**Btf3 (Transcription factor BTF3) in Rattus norvegicus**

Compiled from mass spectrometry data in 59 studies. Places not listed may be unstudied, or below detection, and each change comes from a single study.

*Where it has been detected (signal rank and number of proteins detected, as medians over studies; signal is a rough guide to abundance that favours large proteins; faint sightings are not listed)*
  thymus — rank 330 of 3800 (1 study)
  INS-1 cells — rank 380 of 5000 (1 study)
  ovary — rank 380 of 2400 (1 study)
  RCS cells — rank 460 of 3400 (1 study)
  spermatids — rank 670 of 4200 (1 study)
  oligodendrocyte precursor cells — rank 620 of 3400 (1 study)
  skeletal muscle — rank 660 of 3400 (1 study)
  bone marrow mesenchymal stromal cells — rank 1000 of 7300 (1 study)
  astrocytes — rank 730 of 3700 (1 study)
  testis — rank 850 of 4400 (2 studies, 830 to 870)
  NR8383 cells — rank 1000 of 6000 (1 study)
  INS-1E cells — rank 1000 of 6300 (2 studies, 880 to 1200)
  cultured neuronal cells — rank 1100 of 6300 (1 study)
  kidney — rank 1100 of 6200 (4 studies, 860 to 3600)
  PC12 cells — rank 860 of 3700 (2 studies, 510 to 1200)
  spermatocytes — rank 970 of 4300 (1 study)
  Sertoli cells — rank 1000 of 4400 (1 study)
  primary hepatocytes — rank 750 of 2200 (1 study)
  submandibular gland — rank 1100 of 4700 (1 study)
  cardiomyocytes — rank 1100 of 4000 (3 studies, 720 to 1100)
  cardiac fibroblasts — rank 950 of 2800 (1 study)
  left ventricle — rank 1400 of 5400 (1 study)
  lung — rank 1700 of 7600 (2 studies, 990 to 2500)
  cerebral cortex — rank 1300 of 3900 (1 study)
  kidney tubules — rank 1600 of 5900 (1 study)
  right ventricle — rank 1500 of 5300 (1 study)
  heart — rank 1400 of 4200 (7 studies, 350 to 3200)
  liver — rank 1300 of 3700 (7 studies, 780 to 3300)
  colon — rank 960 of 1800 (1 study)
  glomerulus — rank 1900 of 6200 (1 study)
  atrial cardiomyocytes — rank 1600 of 4400 (1 study)
  right atrium — rank 1900 of 5700 (1 study)
  R28 cells — rank 1600 of 4200 (1 study)
  cardiomyocyte-neuron co-culture — rank 1200 of 2500 (1 study)
  left atrium — rank 1900 of 5600 (1 study)
  visual cortex — rank 1100 of 1900 (1 study)
  brain — rank 2000 of 5400 (2 studies, 1400 to 2600)
  heart left ventricle — rank 1900 of 3600 (2 studies, 1800 to 1900)
  medial prefrontal cortex — rank 2200 of 4500 (1 study)
  neurointermediate lobe of pituitary — rank 3000 of 7400 (2 studies, 2400 to 3700)
  cortical neurons — rank 2500 of 4700 (1 study)
  hippocampus — rank 2600 of 4600 (6 studies, 1700 to 3400)
  frontal cortex — rank 3200 of 6700 (1 study)
  neocortex — rank 2300 of 3300 (1 study)

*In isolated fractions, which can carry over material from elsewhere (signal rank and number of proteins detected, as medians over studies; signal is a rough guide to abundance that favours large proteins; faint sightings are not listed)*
  INS-1E cells, cytoplasm — rank 560 of 6800 (1 study)
  INS-1E cells, membranes — rank 780 of 9300 (1 study)
  INS-1E cells, nucleus — rank 1800 of 9300 (1 study)

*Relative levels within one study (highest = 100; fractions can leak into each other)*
  fractions of INS-1E cells: cytoplasm 100, membranes 55, whole 45, nucleus 23

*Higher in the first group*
  hearts of young Sprague-Dawley rats, males and females pooled; doxorubicin vs saline: 1.8x (n=6)
  membrane-enriched fraction of rat L6 myoblast cell line differentiated into myotubes; 7-day myotubes vs undifferentiated myoblasts: 1.5x (n=3)

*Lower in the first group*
  rat RCS chondrosarcoma cells; Torin1 vs untreated, wild type: 1.7x (n=4)
  rat RCS chondrosarcoma cells; Torin1 vs untreated, Fam134a knockout: 1.5x (n=4)
  rat RCS chondrosarcoma cells; Torin1 vs untreated, Tex264 knockout: 1.8x (n=4)

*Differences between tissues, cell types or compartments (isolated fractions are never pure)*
  Rattus norvegicus; brain vs liver: 1.7x lower (n=3)
  Rattus norvegicus; C6 glioma cells vs astrocytes: quantified only in Astrocytes alone (n=11)
  Rattus norvegicus INS-1E cells; cytoplasm vs total lysate: 1.7x higher (n=3)
  Rattus norvegicus INS-1E cells; nucleus vs total lysate: 2.1x lower (n=3)
  heart tissue of rats; left atrium vs left ventricle: 1.6x lower (n=3)
  Rattus norvegicus; leg muscle vs kidney: 1.5x higher (n=4)

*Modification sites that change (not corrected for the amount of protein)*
  S129 phosphorylation (Q5U3Y8): differentiated rat L6 myotubes; thapsigargin vs untreated: 3.4x higher (n=4)
  S129 phosphorylation (Q5U3Y8): differentiated rat L6 myotubes; hyperosmotic stress vs untreated: 5.6x higher (n=3)